**Ixodes ricinus Putative heat shock protein (A0A0K8RE86)**

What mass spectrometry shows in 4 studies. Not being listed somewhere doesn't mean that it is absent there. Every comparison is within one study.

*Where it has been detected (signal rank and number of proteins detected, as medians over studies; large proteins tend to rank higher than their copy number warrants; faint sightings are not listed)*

* midgut; #230 of 810 (4 studies, 200 to 310)

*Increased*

* two days of feeding vs unfed — midgut of Ixodes ricinus nymphs — 2.2x (n=3)

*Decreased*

* 4 days after detachment vs unfed — midgut of adult female Ixodes ricinus ticks — 2.6x (n=3)